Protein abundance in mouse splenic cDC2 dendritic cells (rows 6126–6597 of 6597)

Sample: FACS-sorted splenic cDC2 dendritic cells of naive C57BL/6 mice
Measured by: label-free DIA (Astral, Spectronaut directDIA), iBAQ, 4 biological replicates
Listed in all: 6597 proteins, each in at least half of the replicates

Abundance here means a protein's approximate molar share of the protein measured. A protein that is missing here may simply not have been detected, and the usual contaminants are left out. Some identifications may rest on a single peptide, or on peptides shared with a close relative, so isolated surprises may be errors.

| rank | gene | share (ppm) | detected in |
| --- | --- | --- | --- |
| 6126 | Ubqln4 | 1.1 | 3/4 |
| 6127 | Tpst2 | 1.1 | 2/4 |
| 6128 | Trim3 | 1.1 | 4/4 |
| 6129 | Peds1 | 1.1 | 2/4 |
| 6130 | Mlxip | 1.1 | 4/4 |
| 6131 | Slc7a7 | 1.1 | 3/4 |
| 6132 | Slc15a3 | 1.1 | 2/4 |
| 6133 | Txn2 | 1.1 | 2/4 |
| 6134 | Prodh | 1.1 | 4/4 |
| 6135 | Ptcd1 | 1.1 | 4/4 |
| 6136 | Crebl2 | 1.1 | 2/4 |
| 6137 | Sipa1l3 | 1.1 | 4/4 |
| 6138 | Rab3a | 1 | 2/4 |
| 6139 | Gpam | 1 | 3/4 |
| 6140 | Faap100 | 1 | 2/4 |
| 6141 | Q8C3W1 | 1 | 2/4 |
| 6142 | Amy1 | 1 | 4/4 |
| 6143 | Ldhd | 1 | 2/4 |
| 6144 | Mctp2 | 1 | 3/4 |
| 6145 | St8sia4 | 1 | 4/4 |
| 6146 | Oplah | 1 | 2/4 |
| 6147 | Bcl6 | 1 | 2/4 |
| 6148 | Hook1 | 1 | 2/4 |
| 6149 | Rnf149 | 1 | 3/4 |
| 6150 | Ankrd50 | 1 | 4/4 |
| 6151 | C1galt1c1 | 1 | 2/4 |
| 6152 | Ppl | 1 | 3/4 |
| 6153 | Znf146 | 1 | 4/4 |
| 6154 | N4bp2l2 | 0.99 | 3/4 |
| 6155 | Ace | 0.99 | 4/4 |
| 6156 | Sulf2 | 0.99 | 3/4 |
| 6157 | Prorp | 0.99 | 2/4 |
| 6158 | Ciao2b | 0.99 | 2/4 |
| 6159 | Gp1ba | 0.98 | 2/4 |
| 6160 | Pank3 | 0.98 | 2/4 |
| 6161 | Cnnm3 | 0.98 | 2/4 |
| 6162 | Lad1 | 0.97 | 3/4 |
| 6163 | Castor2 | 0.97 | 2/4 |
| 6164 | Hook2 | 0.96 | 3/4 |
| 6165 | Zcchc7 | 0.96 | 2/4 |
| 6166 | Ppp2r5b | 0.95 | 4/4 |
| 6167 | Cdpf1 | 0.95 | 2/4 |
| 6168 | Trmt44 | 0.95 | 2/4 |
| 6169 | Mast4 | 0.95 | 3/4 |
| 6170 | Tafazzin | 0.95 | 2/4 |
| 6171 | Rab3ip | 0.94 | 4/4 |
| 6172 | Dgkq | 0.94 | 4/4 |
| 6173 | Ccnd3 | 0.94 | 3/4 |
| 6174 | Taf13 | 0.94 | 2/4 |
| 6175 | Mrs2 | 0.94 | 3/4 |
| 6176 | Lrrc8d | 0.94 | 3/4 |
| 6177 | Fbxl17 | 0.93 | 3/4 |
| 6178 | Klc3 | 0.93 | 2/4 |
| 6179 | Dag1 | 0.93 | 3/4 |
| 6180 | Ttn | 0.93 | 4/4 |
| 6181 | Pabir1 | 0.93 | 2/4 |
| 6182 | Mgat5 | 0.93 | 2/4 |
| 6183 | Naa80 | 0.92 | 2/4 |
| 6184 | Irs2 | 0.92 | 4/4 |
| 6185 | Mto1 | 0.92 | 2/4 |
| 6186 | Mpp7 | 0.92 | 2/4 |
| 6187 | Cds1 | 0.92 | 4/4 |
| 6188 | Epha2 | 0.92 | 2/4 |
| 6189 | Parp8 | 0.91 | 4/4 |
| 6190 | Ppic | 0.91 | 2/4 |
| 6191 | Ofd1 | 0.91 | 4/4 |
| 6192 | Ccr7 | 0.91 | 2/4 |
| 6193 | Snx25 | 0.91 | 3/4 |
| 6194 | Cdc42ep4 | 0.91 | 2/4 |
| 6195 | Galnt10 | 0.91 | 3/4 |
| 6196 | Mfsd8 | 0.91 | 3/4 |
| 6197 | Fkbp9 | 0.91 | 2/4 |
| 6198 | Plxnd1 | 0.9 | 3/4 |
| 6199 | Pah | 0.9 | 2/4 |
| 6200 | Il6ra | 0.9 | 3/4 |
| 6201 | Kiaa1549 | 0.9 | 3/4 |
| 6202 | Eps8l1 | 0.9 | 3/4 |
| 6203 | Ell3 | 0.89 | 2/4 |
| 6204 | Fcrl5 | 0.89 | 3/4 |
| 6205 | Tbc1d22b | 0.89 | 3/4 |
| 6206 | Abcd2 | 0.89 | 3/4 |
| 6207 | Wdtc1 | 0.88 | 2/4 |
| 6208 | Dennd5b | 0.88 | 3/4 |
| 6209 | Commd3 | 0.87 | 2/4 |
| 6210 | Cd101 | 0.87 | 3/4 |
| 6211 | Coq7 | 0.87 | 2/4 |
| 6212 | Samd4b | 0.87 | 4/4 |
| 6213 | Fam210a | 0.87 | 2/4 |
| 6214 | Rnft1 | 0.87 | 3/4 |
| 6215 | Txndc11 | 0.86 | 3/4 |
| 6216 | Vps13b | 0.86 | 4/4 |
| 6217 | Zfp646 | 0.86 | 3/4 |
| 6218 | Bub1b | 0.85 | 4/4 |
| 6219 | Bltp2 | 0.85 | 3/4 |
| 6220 | Atn1 | 0.85 | 3/4 |
| 6221 | Usp32 | 0.85 | 3/4 |
| 6222 | Ptp4a1 | 0.85 | 2/4 |
| 6223 | Sema4b | 0.84 | 3/4 |
| 6224 | Adgrg3 | 0.84 | 3/4 |
| 6225 | Pdcd2l | 0.84 | 3/4 |
| 6226 | Kif13a | 0.83 | 3/4 |
| 6227 | Rnf6 | 0.83 | 2/4 |
| 6228 | Rab7b | 0.83 | 2/4 |
| 6229 | Ocrl | 0.83 | 2/4 |
| 6230 | Cep95 | 0.82 | 4/4 |
| 6231 | St8sia6 | 0.82 | 4/4 |
| 6232 | Fbn1 | 0.81 | 3/4 |
| 6233 | Gpat3 | 0.81 | 3/4 |
| 6234 | Tmco4 | 0.81 | 2/4 |
| 6235 | Scamp5 | 0.81 | 2/4 |
| 6236 | Zeb1 | 0.81 | 2/4 |
| 6237 | Abhd13 | 0.81 | 2/4 |
| 6238 | Nme6 | 0.81 | 3/4 |
| 6239 | Capns2 | 0.8 | 3/4 |
| 6240 | Tmem26 | 0.8 | 2/4 |
| 6241 | Herc1 | 0.8 | 4/4 |
| 6242 | Fancd2 | 0.8 | 4/4 |
| 6243 | Kdm7a | 0.8 | 3/4 |
| 6244 | Cd226 | 0.8 | 2/4 |
| 6245 | Ppm1e | 0.8 | 3/4 |
| 6246 | Lrmda | 0.8 | 3/4 |
| 6247 | Hrg | 0.79 | 3/4 |
| 6248 | Maco1 | 0.79 | 3/4 |
| 6249 | Lat | 0.79 | 2/4 |
| 6250 | Cdh1 | 0.79 | 2/4 |
| 6251 | Snx19 | 0.78 | 3/4 |
| 6252 | Cdk10 | 0.78 | 2/4 |
| 6253 | Rhbdd1 | 0.78 | 2/4 |
| 6254 | Tmem222 | 0.78 | 2/4 |
| 6255 | Rad18 | 0.78 | 4/4 |
| 6256 | Tmem231 | 0.78 | 4/4 |
| 6257 | Adam19 | 0.77 | 2/4 |
| 6258 | Kif16b | 0.77 | 4/4 |
| 6259 | Lag3 | 0.77 | 2/4 |
| 6260 | Stk31 | 0.77 | 4/4 |
| 6261 | Nr4a1 | 0.77 | 3/4 |
| 6262 | Ctsf | 0.76 | 2/4 |
| 6263 | Fam78a | 0.75 | 2/4 |
| 6264 | Atg9a | 0.75 | 3/4 |
| 6265 | Hivep2 | 0.75 | 3/4 |
| 6266 | Gucy1a1 | 0.75 | 2/4 |
| 6267 | Aktip | 0.75 | 3/4 |
| 6268 | Nudt13 | 0.75 | 2/4 |
| 6269 | Cop1 | 0.74 | 3/4 |
| 6270 | Znf746 | 0.74 | 3/4 |
| 6271 | Atg14 | 0.74 | 3/4 |
| 6272 | Rpp14 | 0.73 | 2/4 |
| 6273 | Arhgef40 | 0.73 | 4/4 |
| 6274 | Pcnx4 | 0.73 | 4/4 |
| 6275 | Fam111a | 0.73 | 3/4 |
| 6276 | Mxd1 | 0.73 | 2/4 |
| 6277 | Pced1b | 0.73 | 2/4 |
| 6278 | Hint2 | 0.73 | 2/4 |
| 6279 | Tnfrsf1b | 0.72 | 3/4 |
| 6280 | Cemip2 | 0.72 | 4/4 |
| 6281 | Mtrf1 | 0.72 | 4/4 |
| 6282 | Ern1 | 0.71 | 3/4 |
| 6283 | Galnt4 | 0.71 | 3/4 |
| 6284 | Zbtb9 | 0.71 | 3/4 |
| 6285 | Tasor2 | 0.71 | 3/4 |
| 6286 | Klf2 | 0.71 | 2/4 |
| 6287 | Tbc1d31 | 0.7 | 3/4 |
| 6288 | Abcb11 | 0.7 | 4/4 |
| 6289 | Pfdn5 | 0.7 | 2/4 |
| 6290 | Atp6v1e2 | 0.7 | 2/4 |
| 6291 | Rasip1 | 0.69 | 2/4 |
| 6292 | Cdc42bpg | 0.69 | 3/4 |
| 6293 | Sidt1 | 0.69 | 2/4 |
| 6294 | Kif3a | 0.69 | 3/4 |
| 6295 | Bclaf3 | 0.69 | 2/4 |
| 6296 | Pyroxd1 | 0.69 | 2/4 |
| 6297 | Fnip1 | 0.68 | 4/4 |
| 6298 | Trpm2 | 0.68 | 2/4 |
| 6299 | Ceacam2 | 0.68 | 3/4 |
| 6300 | Cux1 | 0.68 | 3/4 |
| 6301 | Lpar2 | 0.68 | 2/4 |
| 6302 | Mat1a | 0.68 | 2/4 |
| 6303 | Hspa12a | 0.67 | 2/4 |
| 6304 | Tmem234 | 0.67 | 2/4 |
| 6305 | Piezo1 | 0.67 | 3/4 |
| 6306 | Kdelr2 | 0.66 | 2/4 |
| 6307 | Hspg2 | 0.66 | 3/4 |
| 6308 | Smpd3 | 0.65 | 4/4 |
| 6309 | Gucy1b1 | 0.64 | 4/4 |
| 6310 | Ahdc1 | 0.64 | 4/4 |
| 6311 | Camsap1 | 0.64 | 4/4 |
| 6312 | Socs7 | 0.64 | 2/4 |
| 6313 | Dolk | 0.63 | 3/4 |
| 6314 | Ccr2 | 0.63 | 2/4 |
| 6315 | Ccl6 | 0.63 | 2/4 |
| 6316 | Pla2g7 | 0.63 | 2/4 |
| 6317 | Mtfmt | 0.63 | 3/4 |
| 6318 | Rbm10 | 0.62 | 4/4 |
| 6319 | Ext2 | 0.62 | 2/4 |
| 6320 | Fam210b | 0.62 | 2/4 |
| 6321 | Gins2 | 0.62 | 2/4 |
| 6322 | Slc26a2 | 0.62 | 4/4 |
| 6323 | Cep162 | 0.62 | 4/4 |
| 6324 | Dnah2 | 0.62 | 2/4 |
| 6325 | Znf281 | 0.61 | 2/4 |
| 6326 | Plk1 | 0.61 | 2/4 |
| 6327 | Cnr2 | 0.61 | 2/4 |
| 6328 | Kif20a | 0.61 | 3/4 |
| 6329 | Qprt | 0.61 | 2/4 |
| 6330 | Znf672 | 0.61 | 3/4 |
| 6331 | Itih3 | 0.6 | 4/4 |
| 6332 | Fbln1 | 0.6 | 4/4 |
| 6333 | Fam185a | 0.6 | 3/4 |
| 6334 | Sirt3 | 0.59 | 2/4 |
| 6335 | Znf219 | 0.59 | 3/4 |
| 6336 | Fmo1 | 0.59 | 2/4 |
| 6337 | Nfkbid | 0.58 | 2/4 |
| 6338 | Fads2 | 0.58 | 2/4 |
| 6339 | Art2b | 0.58 | 2/4 |
| 6340 | Chic2 | 0.58 | 2/4 |
| 6341 | Casp4 | 0.58 | 2/4 |
| 6342 | Snx7 | 0.57 | 2/4 |
| 6343 | Arhgef37 | 0.57 | 2/4 |
| 6344 | Fam120b | 0.57 | 2/4 |
| 6345 | Cenpl | 0.57 | 2/4 |
| 6346 | Zfand5 | 0.57 | 2/4 |
| 6347 | Cramp1 | 0.57 | 3/4 |
| 6348 | Ccnq | 0.56 | 2/4 |
| 6349 | Cfb | 0.56 | 4/4 |
| 6350 | Rnf141 | 0.56 | 2/4 |
| 6351 | Apoh | 0.56 | 3/4 |
| 6352 | Mtmr7 | 0.55 | 3/4 |
| 6353 | Arhgap24 | 0.55 | 3/4 |
| 6354 | Pibf1 | 0.55 | 2/4 |
| 6355 | Smad5 | 0.55 | 2/4 |
| 6356 | Camkmt | 0.55 | 2/4 |
| 6357 | Rbm4b | 0.55 | 4/4 |
| 6358 | Nrif1 | 0.54 | 2/4 |
| 6359 | Ms4a6b | 0.54 | 2/4 |
| 6360 | Arl15 | 0.54 | 2/4 |
| 6361 | Angel2 | 0.54 | 2/4 |
| 6362 | Gpn2 | 0.54 | 3/4 |
| 6363 | Ccnc | 0.53 | 2/4 |
| 6364 | Adam8 | 0.53 | 3/4 |
| 6365 | Alpl | 0.53 | 3/4 |
| 6366 | Q91WD4 | 0.52 | 2/4 |
| 6367 | Hmces | 0.52 | 2/4 |
| 6368 | Serinc1 | 0.52 | 2/4 |
| 6369 | Zhx3 | 0.52 | 3/4 |
| 6370 | Cox17 | 0.52 | 2/4 |
| 6371 | Wdr90 | 0.52 | 4/4 |
| 6372 | Cnksr3 | 0.52 | 2/4 |
| 6373 | Pdlim4 | 0.51 | 3/4 |
| 6374 | Ric1 | 0.51 | 4/4 |
| 6375 | Gapdhs | 0.51 | 2/4 |
| 6376 | Rpe | 0.5 | 2/4 |
| 6377 | Col4a2 | 0.5 | 3/4 |
| 6378 | Sft2d3 | 0.5 | 2/4 |
| 6379 | Mfsd3 | 0.49 | 2/4 |
| 6380 | Ubxn8 | 0.49 | 2/4 |
| 6381 | Pik3c2b | 0.49 | 2/4 |
| 6382 | Gan | 0.49 | 3/4 |
| 6383 | Lama5 | 0.49 | 2/4 |
| 6384 | Atrip | 0.49 | 2/4 |
| 6385 | Galnt6 | 0.48 | 2/4 |
| 6386 | Gpnmb | 0.48 | 2/4 |
| 6387 | Dst | 0.48 | 4/4 |
| 6388 | Ndufa3 | 0.48 | 2/4 |
| 6389 | Fgd4 | 0.48 | 2/4 |
| 6390 | Bmx | 0.48 | 2/4 |
| 6391 | Fggy | 0.47 | 2/4 |
| 6392 | Mapk13 | 0.47 | 2/4 |
| 6393 | Pld2 | 0.47 | 3/4 |
| 6394 | Sfxn5 | 0.46 | 2/4 |
| 6395 | Cth | 0.46 | 2/4 |
| 6396 | Adam9 | 0.46 | 3/4 |
| 6397 | Son | 0.46 | 3/4 |
| 6398 | Extl2 | 0.45 | 2/4 |
| 6399 | Cox18 | 0.45 | 3/4 |
| 6400 | Polr3g | 0.45 | 2/4 |
| 6401 | Gmcl1 | 0.45 | 3/4 |
| 6402 | Pde3b | 0.45 | 2/4 |
| 6403 | Cyb561d1 | 0.45 | 2/4 |
| 6404 | Rab20 | 0.45 | 2/4 |
| 6405 | Znf768 | 0.44 | 3/4 |
| 6406 | Mtg2 | 0.44 | 3/4 |
| 6407 | Zzz3 | 0.44 | 3/4 |
| 6408 | Cep85 | 0.43 | 2/4 |
| 6409 | Smpdl3b | 0.43 | 2/4 |
| 6410 | Eurl | 0.43 | 2/4 |
| 6411 | Dhrsx | 0.43 | 2/4 |
| 6412 | Eme2 | 0.42 | 2/4 |
| 6413 | L1cam | 0.42 | 4/4 |
| 6414 | Cmtr2 | 0.42 | 3/4 |
| 6415 | Pafah2 | 0.42 | 2/4 |
| 6416 | Tiam1 | 0.42 | 3/4 |
| 6417 | Jrkl | 0.42 | 2/4 |
| 6418 | Gpc1 | 0.42 | 2/4 |
| 6419 | Dcaf4 | 0.41 | 3/4 |
| 6420 | Sik2 | 0.41 | 2/4 |
| 6421 | St8sia1 | 0.41 | 2/4 |
| 6422 | Cep152 | 0.41 | 4/4 |
| 6423 | Arhgef12 | 0.41 | 4/4 |
| 6424 | Ppfia1 | 0.4 | 4/4 |
| 6425 | Tlr8 | 0.4 | 2/4 |
| 6426 | Maml1 | 0.4 | 3/4 |
| 6427 | Echdc3 | 0.4 | 2/4 |
| 6428 | Myo1h | 0.4 | 3/4 |
| 6429 | Slc38a3 | 0.4 | 2/4 |
| 6430 | Snrnp35 | 0.39 | 2/4 |
| 6431 | Wrap73 | 0.39 | 3/4 |
| 6432 | Cldn5 | 0.39 | 2/4 |
| 6433 | Tmem184b | 0.39 | 2/4 |
| 6434 | Tmem219 | 0.38 | 2/4 |
| 6435 | Fbxl13 | 0.38 | 2/4 |
| 6436 | Sqle | 0.38 | 2/4 |
| 6437 | Wrn | 0.38 | 3/4 |
| 6438 | Fas | 0.38 | 2/4 |
| 6439 | Pigq | 0.37 | 2/4 |
| 6440 | Lpar5 | 0.37 | 2/4 |
| 6441 | Upk1b | 0.37 | 2/4 |
| 6442 | Senp8 | 0.36 | 2/4 |
| 6443 | Tonsl | 0.36 | 3/4 |
| 6444 | E2f2 | 0.36 | 2/4 |
| 6445 | Lrif1 | 0.36 | 2/4 |
| 6446 | Odad4 | 0.36 | 2/4 |
| 6447 | Cenpo | 0.36 | 2/4 |
| 6448 | Phlpp2 | 0.36 | 4/4 |
| 6449 | Nprl2 | 0.36 | 2/4 |
| 6450 | Tmem176a | 0.35 | 2/4 |
| 6451 | Rttn | 0.35 | 3/4 |
| 6452 | Lmcd1 | 0.35 | 2/4 |
| 6453 | Sesn3 | 0.34 | 2/4 |
| 6454 | Anxa8 | 0.34 | 2/4 |
| 6455 | Abr | 0.34 | 4/4 |
| 6456 | Nr2f6 | 0.34 | 2/4 |
| 6457 | Pla2g2a | 0.33 | 2/4 |
| 6458 | Fastkd5 | 0.33 | 3/4 |
| 6459 | Uchl1 | 0.33 | 2/4 |
| 6460 | Cyp4b1 | 0.33 | 3/4 |
| 6461 | Rinl | 0.33 | 2/4 |
| 6462 | Fzd1 | 0.32 | 2/4 |
| 6463 | Dalrd3 | 0.32 | 2/4 |
| 6464 | Gpr35 | 0.32 | 2/4 |
| 6465 | Myo10 | 0.32 | 3/4 |
| 6466 | Sh3bp4 | 0.32 | 2/4 |
| 6467 | Cep68 | 0.32 | 2/4 |
| 6468 | Blm | 0.31 | 4/4 |
| 6469 | Mocos | 0.29 | 2/4 |
| 6470 | Chst14 | 0.29 | 2/4 |
| 6471 | Ppm1l | 0.29 | 2/4 |
| 6472 | Pask | 0.29 | 3/4 |
| 6473 | Npat | 0.29 | 3/4 |
| 6474 | Ttc7b | 0.29 | 2/4 |
| 6475 | Fndc3b | 0.29 | 2/4 |
| 6476 | Il4r | 0.29 | 3/4 |
| 6477 | Rab23 | 0.28 | 2/4 |
| 6478 | Kct2 | 0.28 | 2/4 |
| 6479 | Det1 | 0.28 | 4/4 |
| 6480 | Gch1 | 0.28 | 2/4 |
| 6481 | Znf319 | 0.28 | 2/4 |
| 6482 | Mfsd12 | 0.28 | 2/4 |
| 6483 | St14 | 0.27 | 2/4 |
| 6484 | Scai | 0.27 | 2/4 |
| 6485 | Lrrc58 | 0.27 | 2/4 |
| 6486 | Arel1 | 0.26 | 2/4 |
| 6487 | Cd93 | 0.26 | 3/4 |
| 6488 | Srpk3 | 0.26 | 2/4 |
| 6489 | Tpst1 | 0.26 | 2/4 |
| 6490 | Cyp2d26 | 0.26 | 2/4 |
| 6491 | Josd2 | 0.26 | 2/4 |
| 6492 | Dusp9 | 0.25 | 2/4 |
| 6493 | Znhit1 | 0.25 | 3/4 |
| 6494 | Dgkd | 0.25 | 3/4 |
| 6495 | Gpank1 | 0.25 | 2/4 |
| 6496 | Zfpm1 | 0.25 | 2/4 |
| 6497 | Mtmr10 | 0.25 | 2/4 |
| 6498 | Cdk5rap1 | 0.25 | 3/4 |
| 6499 | Pex10 | 0.25 | 2/4 |
| 6500 | Ice2 | 0.24 | 2/4 |
| 6501 | Bend3 | 0.24 | 2/4 |
| 6502 | Ier5 | 0.24 | 2/4 |
| 6503 | Ppp3cc | 0.24 | 2/4 |
| 6504 | Fkbp10 | 0.24 | 2/4 |
| 6505 | Emilin2 | 0.24 | 3/4 |
| 6506 | Dvl1 | 0.24 | 2/4 |
| 6507 | Ccdc186 | 0.24 | 2/4 |
| 6508 | Tspan2 | 0.24 | 2/4 |
| 6509 | Trpm7 | 0.23 | 3/4 |
| 6510 | Abtb3 | 0.23 | 2/4 |
| 6511 | Dnajc14 | 0.23 | 2/4 |
| 6512 | Edrf1 | 0.23 | 3/4 |
| 6513 | Insr | 0.23 | 2/4 |
| 6514 | ObI1 | 0.23 | 2/4 |
| 6515 | Derpc | 0.23 | 2/4 |
| 6516 | Tysnd1 | 0.23 | 2/4 |
| 6517 | Ltb4r | 0.22 | 2/4 |
| 6518 | Hyls1 | 0.22 | 2/4 |
| 6519 | D2hgdh | 0.22 | 2/4 |
| 6520 | P2ry10 | 0.22 | 2/4 |
| 6521 | P2rx1 | 0.22 | 3/4 |
| 6522 | Ngrn | 0.22 | 2/4 |
| 6523 | Hivep1 | 0.22 | 3/4 |
| 6524 | Znf335 | 0.21 | 2/4 |
| 6525 | F5 | 0.21 | 3/4 |
| 6526 | Jade3 | 0.21 | 3/4 |
| 6527 | Gtpbp6 | 0.21 | 2/4 |
| 6528 | Sh2b3 | 0.21 | 2/4 |
| 6529 | Ndc80 | 0.2 | 2/4 |
| 6530 | Pyroxd2 | 0.2 | 2/4 |
| 6531 | Nr1h3 | 0.2 | 3/4 |
| 6532 | Egfr | 0.2 | 2/4 |
| 6533 | Cxcr2 | 0.19 | 2/4 |
| 6534 | Clcn6 | 0.19 | 2/4 |
| 6535 | Nkpd1 | 0.19 | 2/4 |
| 6536 | Lrrn4 | 0.19 | 2/4 |
| 6537 | St3gal2 | 0.19 | 2/4 |
| 6538 | Chpt1 | 0.18 | 2/4 |
| 6539 | Nr2c1 | 0.18 | 2/4 |
| 6540 | Ahnak2 | 0.18 | 3/4 |
| 6541 | Tnrc6c | 0.18 | 2/4 |
| 6542 | Naalad2 | 0.17 | 2/4 |
| 6543 | Aff3 | 0.16 | 2/4 |
| 6544 | Kctd6 | 0.16 | 2/4 |
| 6545 | Dcaf6 | 0.16 | 2/4 |
| 6546 | Wdr47 | 0.16 | 2/4 |
| 6547 | Grk5 | 0.16 | 2/4 |
| 6548 | Mbtps2 | 0.16 | 2/4 |
| 6549 | Tmem63b | 0.15 | 2/4 |
| 6550 | Clcn4 | 0.15 | 2/4 |
| 6551 | Rbm12b1 | 0.15 | 2/4 |
| 6552 | Nadsyn1 | 0.15 | 2/4 |
| 6553 | Pros1 | 0.14 | 2/4 |
| 6554 | Tanc1 | 0.14 | 2/4 |
| 6555 | Strip2 | 0.13 | 2/4 |
| 6556 | Melk | 0.12 | 2/4 |
| 6557 | Vwa5b2 | 0.12 | 2/4 |
| 6558 | Plec | 0.12 | 3/4 |
| 6559 | Slx4 | 0.12 | 2/4 |
| 6560 | Atg4c | 0.12 | 2/4 |
| 6561 | Arhgap21 | 0.12 | 2/4 |
| 6562 | Taf1c | 0.12 | 2/4 |
| 6563 | Pja1 | 0.11 | 2/4 |
| 6564 | Q9CR55 | 0.11 | 2/4 |
| 6565 | Micall2 | 0.11 | 2/4 |
| 6566 | Nek1 | 0.1 | 2/4 |
| 6567 | Shb | 0.099 | 2/4 |
| 6568 | Ddx11 | 0.098 | 2/4 |
| 6569 | Slc25a30 | 0.098 | 2/4 |
| 6570 | Luzp1 | 0.097 | 3/4 |
| 6571 | Aoah | 0.095 | 2/4 |
| 6572 | Rrn3 | 0.09 | 2/4 |
| 6573 | Adck2 | 0.087 | 2/4 |
| 6574 | Colec12 | 0.087 | 2/4 |
| 6575 | Cfap97 | 0.087 | 2/4 |
| 6576 | Entpd7 | 0.086 | 2/4 |
| 6577 | Pde3a | 0.085 | 2/4 |
| 6578 | Fanca | 0.083 | 2/4 |
| 6579 | Lrp1b | 0.082 | 2/4 |
| 6580 | Pomgnt2 | 0.07 | 2/4 |
| 6581 | Rfx7 | 0.07 | 2/4 |
| 6582 | Polrmt | 0.069 | 2/4 |
| 6583 | Xylt2 | 0.068 | 2/4 |
| 6584 | Tmprss6 | 0.068 | 2/4 |
| 6585 | Crocc | 0.064 | 2/4 |
| 6586 | L3hypdh | 0.06 | 2/4 |
| 6587 | Rnf168 | 0.06 | 2/4 |
| 6588 | Map2 | 0.058 | 2/4 |
| 6589 | Ranbp6 | 0.045 | 2/4 |
| 6590 | Tmem39b | 0.044 | 2/4 |
| 6591 | N4bp3 | 0.041 | 2/4 |
| 6592 | Sclt1 | 0.036 | 2/4 |
| 6593 | Kiaa0753 | 0.032 | 2/4 |
| 6594 | Zranb3 | 0.029 | 2/4 |
| 6595 | Plekhm3 | 0.02 | 2/4 |
| 6596 | Casp8ap2 | 0.011 | 2/4 |
| 6597 | Plxna4 | 0.0018 | 2/4 |